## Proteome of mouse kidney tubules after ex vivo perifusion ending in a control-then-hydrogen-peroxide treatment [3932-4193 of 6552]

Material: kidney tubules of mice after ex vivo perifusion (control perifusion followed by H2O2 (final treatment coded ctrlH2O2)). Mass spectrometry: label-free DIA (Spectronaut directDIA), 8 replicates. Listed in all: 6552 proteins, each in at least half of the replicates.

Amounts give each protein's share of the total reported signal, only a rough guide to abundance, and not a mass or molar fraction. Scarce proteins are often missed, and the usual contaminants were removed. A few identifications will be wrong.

| gene name | name | amount (ppm) | seen in |
| --- | --- | --- | --- |
| Ngly1 | Peptide-N(4)-(N-acetyl-beta-glucosaminyl)asparagine amidase | 10 | 8/8 |
| Cmc1 | COX assembly mitochondrial protein homolog | 10 | 7/8 |
| Tnrc6b | Trinucleotide repeat-containing gene 6B protein | 10 | 8/8 |
| Sema4d | Semaphorin-4D | 10 | 8/8 |
| Gcc2 | GRIP and coiled-coil domain-containing protein 2 | 10 | 8/8 |
| Aldh1b1 | Aldehyde dehydrogenase X, mitochondrial | 10 | 8/8 |
| Rpa2 | Replication protein A 32 kDa subunit | 10 | 8/8 |
| Raver1 | Ribonucleoprotein PTB-binding 1 | 10 | 8/8 |
| Cog3 | Conserved oligomeric Golgi complex subunit 3 | 10 | 8/8 |
| Klhl9 | Kelch-like protein 9 | 10 | 8/8 |
| Hikeshi | Protein Hikeshi | 10 | 8/8 |
| Elp3 | Elongator complex protein 3 | 10 | 7/8 |
| Mcoln1 | Mucolipin-1 | 10 | 8/8 |
| Zpr1 | Zinc finger protein ZPR1 | 10 | 8/8 |
| Ptprg | Receptor-type tyrosine-protein phosphatase gamma | 10 | 8/8 |
| Map2 | Microtubule-associated protein 2 | 10 | 8/8 |
| Stat5b | Signal transducer and activator of transcription 5B | 10 | 7/8 |
| Nup210 | Nuclear pore membrane glycoprotein 210 | 10 | 8/8 |
| Fmc1 | Protein FMC1 homolog | 10 | 8/8 |
| Svip | Small VCP/p97-interacting protein | 10 | 7/8 |
| Nup133 | Nuclear pore complex protein Nup133 | 10 | 8/8 |
| Phlda2 | Pleckstrin homology-like domain family A member 2 | 10 | 7/8 |
| Mtpap | Poly(A) RNA polymerase, mitochondrial | 10 | 8/8 |
| Mff | Mitochondrial fission factor | 10 | 8/8 |
| Mgll | Monoglyceride lipase | 10 | 7/8 |
| Lemd3 | Inner nuclear membrane protein Man1 | 10 | 8/8 |
| Trim56 | E3 ubiquitin-protein ligase TRIM56 | 10 | 8/8 |
| Fam83h | Protein FAM83H | 10 | 8/8 |
| Mtmr12 | Myotubularin-related protein 12 | 10 | 7/8 |
| Utrn | Utrophin | 10 | 8/8 |
| St3gal6 | Type 2 lactosamine alpha-2,3-sialyltransferase | 10 | 8/8 |
| Tbck | TBC domain-containing protein kinase-like protein | 10 | 8/8 |
| Serpinb8 | Serpin B8 | 10 | 7/8 |
| Alg3 | Dol-P-Man:Man(5)GlcNAc(2)-PP-Dol alpha-1,3-mannosyltransferase | 10 | 8/8 |
| Rbm15 | RNA-binding protein 15 | 10 | 8/8 |
| Bcr | Breakpoint cluster region protein | 10 | 8/8 |
| Eif2b5 | Translation initiation factor eIF2B subunit epsilon | 10 | 7/8 |
| Cd34 | Hematopoietic progenitor cell antigen CD34 | 10 | 8/8 |
| Cc2d1b | Coiled-coil and C2 domain-containing protein 1B | 10 | 8/8 |
| Bhmt | Betaine--homocysteine S-methyltransferase 1 | 10 | 7/8 |
| Cdc42bpg | Serine/threonine-protein kinase MRCK gamma | 10 | 8/8 |
| Uevld | Ubiquitin-conjugating enzyme E2 variant 3 | 10 | 8/8 |
| Phldb1 | Pleckstrin homology-like domain family B member 1 | 10 | 8/8 |
| Dcp1a | mRNA-decapping enzyme 1A | 10 | 8/8 |
| Rab23 | Ras-related protein Rab-23 | 10 | 8/8 |
| Hps6 | BLOC-2 complex member HPS6 | 10 | 7/8 |
| Tanc2 | Protein TANC2 | 10 | 8/8 |
| Acp2 | Lysosomal acid phosphatase | 10 | 7/8 |
| Afg2b | ATPase family gene 2 protein homolog B | 10 | 8/8 |
| Hpx | Hemopexin | 10 | 8/8 |
| Uckl1 | Uridine-cytidine kinase-like 1 | 9.9 | 8/8 |
| Bzw2 | eIF5-mimic protein 1 | 9.9 | 8/8 |
| Lipe | Hormone-sensitive lipase | 9.9 | 8/8 |
| Tbc1d24 | TBC1 domain family member 24 | 9.9 | 7/8 |
| Prom2 | Prominin-2 | 9.9 | 8/8 |
| Ldlrap1 | Low density lipoprotein receptor adapter protein 1 | 9.9 | 6/8 |
| Ciao3 | Cytosolic iron-sulfur assembly component 3 | 9.9 | 8/8 |
| Map2k3 | Dual specificity mitogen-activated protein kinase kinase 3 | 9.9 | 8/8 |
| Nufip2 | FMR1-interacting protein NUFIP2 | 9.9 | 8/8 |
| Tmem165 | Putative divalent cation/proton antiporter TMEM165 | 9.9 | 8/8 |
| Dram2 | DNA damage-regulated autophagy modulator protein 2 | 9.9 | 7/8 |
| H2-K1 | H-2 class I histocompatibility antigen, K-B alpha chain | 9.9 | 7/8 |
| Slc9a6 | Sodium/hydrogen exchanger 6 | 9.9 | 8/8 |
| Nob1 | RNA-binding protein NOB1 | 9.9 | 7/8 |
| Eml4 | Echinoderm microtubule-associated protein-like 4 | 9.9 | 8/8 |
| Hmgn5 | High mobility group nucleosome-binding domain-containing protein 5 | 9.9 | 8/8 |
| Txnl4a | Thioredoxin-like protein 4A | 9.9 | 7/8 |
| Clrn3 | Clarin-3 | 9.9 | 6/8 |
| Sra1 | Steroid receptor RNA activator 1 | 9.8 | 8/8 |
| Zswim8 | Zinc finger SWIM domain-containing protein 8 | 9.8 | 8/8 |
| Nup54 | Nuclear pore complex protein Nup54 | 9.8 | 8/8 |
| Bgn | Biglycan | 9.8 | 8/8 |
| Cpeb3 | Cytoplasmic polyadenylation element-binding protein 3 | 9.8 | 8/8 |
| Q9D937 | Uncharacterized protein C11orf98 homolog | 9.8 | 8/8 |
| Tspan33 | Tetraspanin-33 | 9.8 | 7/8 |
| Babam2 | BRISC and BRCA1-A complex member 2 | 9.8 | 8/8 |
| Entpd2 | Ectonucleoside triphosphate diphosphohydrolase 2 | 9.8 | 8/8 |
| Stx6 | Syntaxin-6 | 9.8 | 7/8 |
| Tor1a | Torsin-1A | 9.8 | 7/8 |
| Prelp | Prolargin | 9.8 | 8/8 |
| C4b | Complement C4-B | 9.8 | 8/8 |
| Chmp6 | Charged multivesicular body protein 6 | 9.8 | 7/8 |
| Usp9x | Ubiquitin carboxyl-terminal hydrolase 9X | 9.8 | 8/8 |
| Pon2 | Serum paraoxonase/arylesterase 2 | 9.8 | 8/8 |
| Eif2b3 | Translation initiation factor eIF2B subunit gamma | 9.8 | 8/8 |
| Slc25a44 | Solute carrier family 25 member 44 | 9.8 | 8/8 |
| Lrrc57 | Leucine-rich repeat-containing protein 57 | 9.7 | 7/8 |
| Ikbkb | Inhibitor of nuclear factor kappa-B kinase subunit beta | 9.7 | 8/8 |
| Huwe1 | E3 ubiquitin-protein ligase HUWE1 | 9.7 | 8/8 |
| Cpsf2 | Cleavage and polyadenylation specificity factor subunit 2 | 9.7 | 8/8 |
| Rragc | Ras-related GTP-binding protein C | 9.7 | 7/8 |
| Mthfd1l | Monofunctional C1-tetrahydrofolate synthase, mitochondrial | 9.7 | 8/8 |
| Cux1 | Homeobox protein cut-like 1 | 9.7 | 8/8 |
| Znf22 | Zinc finger protein 22 | 9.7 | 8/8 |
| Snrpc | U1 small nuclear ribonucleoprotein C | 9.7 | 8/8 |
| Slc25a32 | Solute carrier family 25 member 32 | 9.7 | 8/8 |
| Frg1 | Protein FRG1 | 9.7 | 8/8 |
| Cdc16 | Cell division cycle protein 16 homolog | 9.6 | 8/8 |
| Znrd2 | Protein ZNRD2 | 9.6 | 6/8 |
| Dtd1 | D-aminoacyl-tRNA deacylase 1 | 9.6 | 8/8 |
| Ptbp2 | Polypyrimidine tract-binding protein 2 | 9.6 | 8/8 |
| Cad | Multifunctional protein CAD | 9.6 | 8/8 |
| Uba5 | Ubiquitin-like modifier-activating enzyme 5 | 9.6 | 8/8 |
| Znf592 | Zinc finger protein 592 | 9.6 | 8/8 |
| Hycc1 | Hyccin | 9.6 | 8/8 |
| Tpk1 | Thiamine pyrophosphokinase 1 | 9.6 | 8/8 |
| Setd3 | Actin-histidine N-methyltransferase | 9.6 | 8/8 |
| Clip1 | CAP-Gly domain-containing linker protein 1 | 9.6 | 8/8 |
| Dmxl1 | DmX-like protein 1 | 9.6 | 8/8 |
| Osbpl6 | Oxysterol-binding protein-related protein 6 | 9.6 | 8/8 |
| Hsbp1 | Heat shock factor-binding protein 1 | 9.6 | 7/8 |
| Siae | Sialate O-acetylesterase | 9.5 | 7/8 |
| Drap1 | Dr1-associated corepressor | 9.5 | 8/8 |
| Tsc22d1 | TSC22 domain family protein 1 | 9.5 | 8/8 |
| Sumf2 | Inactive C-alpha-formylglycine-generating enzyme 2 | 9.5 | 8/8 |
| Cav2 | Caveolin-2 | 9.5 | 8/8 |
| Ddx39a | ATP-dependent RNA helicase DDX39A | 9.5 | 8/8 |
| Selenbp2 | Selenium-binding protein 2 | 9.5 | 6/8 |
| Cldn10 | Claudin-10 | 9.5 | 8/8 |
| Sympk | Symplekin | 9.5 | 8/8 |
| Smap1 | Stromal membrane-associated protein 1 | 9.5 | 8/8 |
| Sdhaf2 | Succinate dehydrogenase assembly factor 2, mitochondrial | 9.5 | 7/8 |
| Cox11 | Cytochrome c oxidase assembly protein COX11, mitochondrial | 9.4 | 8/8 |
| Dip2a | Disco-interacting protein 2 homolog A | 9.4 | 8/8 |
| Atp2a3 | Sarcoplasmic/endoplasmic reticulum calcium ATPase 3 | 9.4 | 8/8 |
| Bcl9l | B-cell CLL/lymphoma 9-like protein | 9.4 | 5/8 |
| Fbxo6 | F-box only protein 6 | 9.4 | 8/8 |
| Cog1 | Conserved oligomeric Golgi complex subunit 1 | 9.4 | 8/8 |
| Sumf1 | Formylglycine-generating enzyme | 9.4 | 8/8 |
| Tmem209 | Transmembrane protein 209 | 9.4 | 8/8 |
| Tmem229a | Transmembrane protein 229A | 9.4 | 8/8 |
| Rassf6 | Ras association domain-containing protein 6 | 9.4 | 6/8 |
| Rfc4 | Replication factor C subunit 4 | 9.4 | 7/8 |
| Uqcc4 | Ubiquinol-cytochrome c reductase complex assembly factor 4 | 9.4 | 8/8 |
| Eml3 | Echinoderm microtubule-associated protein-like 3 | 9.4 | 8/8 |
| Ctdsp1 | Carboxy-terminal domain RNA polymerase II polypeptide A small phosphatase 1 | 9.4 | 8/8 |
| Atpsckmt | ATP synthase subunit C lysine N-methyltransferase | 9.4 | 8/8 |
| Fen1 | Flap endonuclease 1 | 9.4 | 8/8 |
| Itch | E3 ubiquitin-protein ligase Itchy | 9.4 | 8/8 |
| Htatsf1 | 17S U2 SnRNP complex component HTATSF1 | 9.4 | 8/8 |
| Tle5 | TLE family member 5 | 9.3 | 6/8 |
| Cnot9 | CCR4-NOT transcription complex subunit 9 | 9.3 | 8/8 |
| Ssrp1 | FACT complex subunit SSRP1 | 9.3 | 8/8 |
| Zmat2 | Zinc finger matrin-type protein 2 | 9.3 | 8/8 |
| Bri3bp | BRI3-binding protein | 9.3 | 8/8 |
| Ebag9 | Receptor-binding cancer antigen expressed on SiSo cells | 9.3 | 6/8 |
| Ptcd2 | Pentatricopeptide repeat-containing protein 2, mitochondrial | 9.3 | 8/8 |
| Kazn | Kazrin | 9.3 | 8/8 |
| Ocln | Occludin | 9.3 | 8/8 |
| Sap18 | Histone deacetylase complex subunit SAP18 | 9.3 | 7/8 |
| Tstd1 | Thiosulfate sulfurtransferase (rhodanese)-like domain containing 1 | 9.2 | 7/8 |
| Usp33 | Ubiquitin carboxyl-terminal hydrolase 33 | 9.2 | 8/8 |
| Bloc1s4 | Biogenesis of lysosome-related organelles complex 1 subunit 4 | 9.2 | 8/8 |
| Ces2b | Carboxylic ester hydrolase | 9.2 | 8/8 |
| Wdr73 | Integrator complex assembly factor WDR73 | 9.2 | 7/8 |
| Hbs1l | HBS1-like protein | 9.2 | 8/8 |
| Aip | AH receptor-interacting protein | 9.2 | 8/8 |
| Slc12a9 | Solute carrier family 12 member 9 | 9.2 | 8/8 |
| Rab27b | Ras-related protein Rab-27B | 9.2 | 8/8 |
| Plcd1 | 1-phosphatidylinositol 4,5-bisphosphate phosphodiesterase delta-1 | 9.2 | 8/8 |
| Rabep2 | Rab GTPase-binding effector protein 2 | 9.2 | 8/8 |
| Srm | Spermidine synthase | 9.2 | 7/8 |
| Agtrap | Type-1 angiotensin II receptor-associated protein | 9.2 | 8/8 |
| Atp6v0a2 | V-type proton ATPase 116 kDa subunit a 2 | 9.2 | 8/8 |
| Anapc1 | Anaphase-promoting complex subunit 1 | 9.2 | 8/8 |
| Vkorc1l1 | Vitamin K epoxide reductase complex subunit 1-like protein 1 | 9.1 | 8/8 |
| P3h2 | Prolyl 3-hydroxylase 2 | 9.1 | 8/8 |
| Trim32 | E3 ubiquitin-protein ligase TRIM32 | 9.1 | 8/8 |
| Fcsk | L-fucose kinase | 9.1 | 8/8 |
| Ubxn7 | UBX domain-containing protein 7 | 9.1 | 8/8 |
| Mgat3 | Beta-1,4-mannosyl-glycoprotein 4-beta-N-acetylglucosaminyltransferase | 9.1 | 8/8 |
| Lcmt1 | Leucine carboxyl methyltransferase 1 | 9.1 | 6/8 |
| Cfap20 | Cilia- and flagella-associated protein 20 | 9.1 | 7/8 |
| Lrrc8a | Volume-regulated anion channel subunit LRRC8A | 9.1 | 8/8 |
| Sh3glb2 | Endophilin-B2 | 9.1 | 8/8 |
| Rabgap1l | Rab GTPase-activating protein 1-like | 9.1 | 8/8 |
| Rmc1 | Regulator of MON1-CCZ1 complex | 9.1 | 7/8 |
| Ube3c | Ubiquitin-protein ligase E3C | 9.1 | 8/8 |
| Gtpbp8 | GTP-binding protein 8 | 9.1 | 8/8 |
| Dctn5 | Dynactin subunit 5 | 9.1 | 8/8 |
| Ccdc141 | Coiled-coil domain-containing protein 141 | 9.1 | 8/8 |
| Sypl2 | Synaptophysin-like protein 2 | 9.1 | 8/8 |
| Lama3 | Laminin subunit alpha-3 | 9.1 | 8/8 |
| Pak1 | Serine/threonine-protein kinase PAK 1 | 9.1 | 8/8 |
| Ate1 | Arginyl-tRNA--protein transferase 1 | 9.1 | 8/8 |
| Hsd17b2 | Estradiol 17-beta-dehydrogenase 2 | 9.1 | 8/8 |
| Mink1 | Misshapen-like kinase 1 | 9.1 | 8/8 |
| Wdr48 | WD repeat-containing protein 48 | 9 | 8/8 |
| Retreg2 | Reticulophagy regulator 2 | 9 | 8/8 |
| Ilkap | Integrin-linked kinase-associated serine/threonine phosphatase 2C | 9 | 8/8 |
| Ugt1a6 | UDP-glucuronosyltransferase 1A6 | 9 | 8/8 |
| Scaf11 | SR-related CTD-associated factor 11 | 9 | 8/8 |
| Mug1 | Murinoglobulin-1 | 9 | 8/8 |
| Skic2 | Superkiller complex protein 2 | 9 | 8/8 |
| Wtap | Pre-mRNA-splicing regulator WTAP | 9 | 8/8 |
| Prkaa1 | 5'-AMP-activated protein kinase catalytic subunit alpha-1 | 9 | 7/8 |
| Htt | Huntingtin | 9 | 8/8 |
| Supt16h | FACT complex subunit SPT16 | 9 | 8/8 |
| Stxbp6 | Syntaxin-binding protein 6 | 9 | 7/8 |
| Kap | Kidney androgen-regulated protein | 9 | 8/8 |
| Esam | Endothelial cell-selective adhesion molecule | 9 | 8/8 |
| Tysnd1 | Peroxisomal leader peptide-processing protease | 9 | 8/8 |
| Hpn | Serine protease hepsin | 9 | 8/8 |
| Glrx | Glutaredoxin-1 | 9 | 8/8 |
| Pfdn1 | Prefoldin subunit 1 | 9 | 8/8 |
| Map3k4 | Mitogen-activated protein kinase kinase kinase 4 | 9 | 8/8 |
| Prkaca | cAMP-dependent protein kinase catalytic subunit alpha | 8.9 | 7/8 |
| Stag1 | Cohesin subunit SA-1 | 8.9 | 8/8 |
| Kifbp | KIF-binding protein | 8.9 | 8/8 |
| Mrm1 | rRNA methyltransferase 1, mitochondrial | 8.9 | 4/8 |
| Rtf1 | RNA polymerase-associated protein RTF1 homolog | 8.9 | 7/8 |
| Elp2 | Elongator complex protein 2 | 8.9 | 8/8 |
| Nub1 | NEDD8 ultimate buster 1 | 8.9 | 8/8 |
| Tnfaip2 | Tumor necrosis factor alpha-induced protein 2 | 8.9 | 5/8 |
| Apba3 | Amyloid-beta A4 precursor protein-binding family A member 3 | 8.9 | 8/8 |
| Atg9a | Autophagy-related protein 9A | 8.9 | 8/8 |
| Ildr2 | Immunoglobulin-like domain-containing receptor 2 | 8.9 | 8/8 |
| Wdr43 | WD repeat-containing protein 43 | 8.9 | 8/8 |
| Rpusd4 | Pseudouridylate synthase RPUSD4, mitochondrial | 8.9 | 8/8 |
| Alas1 | 5-aminolevulinate synthase, non-specific, mitochondrial | 8.8 | 8/8 |
| Snx30 | Sorting nexin-30 | 8.8 | 8/8 |
| Lrrc40 | Leucine-rich repeat-containing protein 40 | 8.8 | 8/8 |
| Abcb1a | ATP-dependent translocase ABCB1 | 8.8 | 7/8 |
| Parp12 | Protein mono-ADP-ribosyltransferase PARP12 | 8.8 | 8/8 |
| Adam17 | Disintegrin and metalloproteinase domain-containing protein 17 | 8.8 | 8/8 |
| Adck5 | Uncharacterized aarF domain-containing protein kinase 5 | 8.8 | 8/8 |
| Gtpbp3 | 5-taurinomethyluridine-[tRNA] synthase subunit GTPB3, mitochondrial | 8.8 | 8/8 |
| Slk | STE20-like serine/threonine-protein kinase | 8.8 | 8/8 |
| Fads1 | Acyl-CoA (8-3)-desaturase | 8.8 | 8/8 |
| Pla2g15 | Lysosomal phospholipase A and acyltransferase | 8.8 | 8/8 |
| Cyp2j6 | Cytochrome P450 2J6 | 8.8 | 8/8 |
| Selenop | Selenoprotein P | 8.8 | 7/8 |
| Dpyd | Dihydropyrimidine dehydrogenase [NADP(+)] | 8.8 | 8/8 |
| Pex3 | Peroxisomal biogenesis factor 3 | 8.8 | 8/8 |
| Bak1 | Bcl-2 homologous antagonist/killer | 8.8 | 8/8 |
| Vps53 | Vacuolar protein sorting-associated protein 53 homolog | 8.8 | 8/8 |
| Zdhhc17 | Palmitoyltransferase ZDHHC17 | 8.8 | 7/8 |
| Rnf114 | E3 ubiquitin-protein ligase RNF114 | 8.7 | 5/8 |
| Nhsl3 | NHS-like protein 3 | 8.7 | 8/8 |
| Fntb | Protein farnesyltransferase subunit beta | 8.7 | 6/8 |
| Ciao1 | Probable cytosolic iron-sulfur protein assembly protein CIAO1 | 8.7 | 8/8 |
| Xpr1 | Solute carrier family 53 member 1 | 8.7 | 8/8 |
| Bloc1s3 | Biogenesis of lysosome-related organelles complex 1 subunit 3 | 8.7 | 8/8 |
| Rrp9 | U3 small nucleolar RNA-interacting protein 2 | 8.7 | 6/8 |
| Klc1 | Kinesin light chain 1 | 8.7 | 8/8 |
| Acnat1 | Acyl-coenzyme A amino acid N-acyltransferase 1 | 8.7 | 8/8 |
| Trmt1l | tRNA (guanine(27)-N(2))-dimethyltransferase | 8.7 | 8/8 |
| Cnp | 2',3'-cyclic-nucleotide 3'-phosphodiesterase | 8.7 | 8/8 |
| Upp1 | Uridine phosphorylase 1 | 8.7 | 8/8 |
| Stk38 | Serine/threonine-protein kinase 38 | 8.7 | 8/8 |
| Ppp1r11 | E3 ubiquitin-protein ligase PPP1R11 | 8.7 | 8/8 |
| Camlg | Guided entry of tail-anchored proteins factor CAMLG | 8.7 | 8/8 |
| Ap1s3 | AP-1 complex subunit sigma-3 | 8.7 | 5/8 |
| Nhsl2 | NHS-like protein 2 | 8.7 | 8/8 |
| Abca13 | ATP-binding cassette sub-family A member 13 | 8.7 | 8/8 |
| Ankrd13a | Ankyrin repeat domain-containing protein 13A | 8.7 | 8/8 |
| Ptcd1 | Pentatricopeptide repeat-containing protein 1, mitochondrial | 8.7 | 8/8 |
| Shroom4 | Protein Shroom4 | 8.6 | 8/8 |
| Ceacam2 | Cell adhesion molecule CEACAM2 | 8.6 | 8/8 |
| Mtfmt | Methionyl-tRNA formyltransferase, mitochondrial | 8.6 | 7/8 |
| Cpsf3 | Cleavage and polyadenylation specificity factor subunit 3 | 8.6 | 8/8 |
| Ndufaf5 | Arginine-hydroxylase NDUFAF5, mitochondrial | 8.6 | 8/8 |